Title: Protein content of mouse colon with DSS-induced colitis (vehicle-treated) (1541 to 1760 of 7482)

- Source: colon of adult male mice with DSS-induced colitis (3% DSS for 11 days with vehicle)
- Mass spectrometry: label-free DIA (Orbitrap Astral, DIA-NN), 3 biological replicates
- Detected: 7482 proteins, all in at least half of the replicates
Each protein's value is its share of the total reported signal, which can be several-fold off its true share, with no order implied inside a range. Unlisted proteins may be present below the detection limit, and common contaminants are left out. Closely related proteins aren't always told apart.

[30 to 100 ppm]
- Aars1
- Abce1
- Acsl3
- Actr1b
- Adsl
- Adss2
- Agl
- Ak1
- Alcam
- Aldh16a1
- Ap1m2
- Arap1
- Arf6
- Arfip1
- Arl8b
- Asah1
- Atl3
- Atp7a
- Blvra
- Borcs7
- Casp7
- Cd177
- Cd47
- Cd81
- Cdk5rap3
- Cela3b
- Chd4
- Chp1
- Clpp
- Cluh
- Coa3
- Comt
- Cops7a
- Cpa1
- Cpne1
- Crip2
- Csnk2b
- Ctsa
- Cygb
- Ddx19a
- Ddx39a
- Ddx46
- Dhx15
- Dnajc2
- Dnm1l
- Dnm3
- Dpy30
- Dpysl5
- Dusp3
- Dynll2
- Ear2
- Eif1a
- Eif2a
- Eif3m
- Eif5b
- Elane
- Emd
- Entpd2
- Ephx1
- Epn1
- Ergic1
- Fahd2a
- FAM120A
- Fam3a
- Fcer1g
- Fis1
- Fkbp3
- Fubp1
- Fut2
- Gapvd1
- Gdpd1
- Get3
- Gimap4
- Gnai3
- Golgb1
- Golim4
- Gosr2
- Gpd1
- Gpd2
- Grhpr
- Gsdmc2
- Gstm5
- H2bc26/H2bu2
- H6pd
- Hars2
- Hdac1
- Heatr5b
- Hexa
- Hgs
- Hmgcl
- Hmgcs1
- Hnrnpll
- Hscb
- Iars1
- Igfbp7
- Igkv5-39
- Igkv6-13
- Iigp1c
- Il1rn
- Imp3
- Impa1
- Impdh2
- Ipo7
- Isoc1
- Ist1
- Itga6
- Itih2
- Kras
- Lamtor5
- Lrp1
- Lxn
- Mal2
- Map6
- Mars1
- Mcfd2
- Me2
- Mettl9
- Mfap4
- Mgam2-ps
- Misp
- Mmp9
- Mmut
- Mrpl37
- Mrps30
- Mtdh
- Mycbp
- Myo1d
- Napa
- Ncstn
- Ndufab1
- Nedd4l
- Nedd8
- Nhsl3
- Nrdc
- Osbp
- Otub1
- Pacsin2
- Pc
- Pdap1
- Pdcd10
- Pdcd4
- Pdk1
- Pfkfb2
- Pggt1b
- Pgp
- Pgrmc2
- Plekho2
- Ppp1cb
- Ppp1cc
- Ppp1r14a
- Prkag1
- Prpf40a
- Prpsap1
- Psmb7
- Ptgfrn
- Ptp4a1
- Pycr2
- Pygl
- Rab27a
- Rab4b
- Rab5a
- Rasip1
- Rigi
- Rpl22l1
- Rpl37a
- Rps29
- Sacm1l
- Sart1
- Scpep1
- Sec16a
- Septin5
- Sf3a3
- Sf3b4
- Sh3glb2
- Shmt2
- Slc25a20
- Slc3a2
- Smc1a
- Smc2
- Sms
- Snap23
- Snrnp200
- Snx12
- Sord
- Specc1
- Srsf10
- St14
- Stat3
- Stmn2
- Stoml2
- Sult1d1
- Sumo1
- Surf4
- Synj2bp
- Tap2
- Tcea1
- Tecr
- Tgfb1
- Timm44
- Tm9sf3
- Tmcc3
- Tmco1
- Tmem14c
- Tnpo1
- Tom1
- Top2b
- Tor1aip1
- Trp53i11
- Ttr
- Ubqln1
- Ufc1
- Unc45a
- Urod
- Vps13c
- Vps18
- Xpnpep1
- Yme1l1
- Zbp1
- Znf207
- Zyx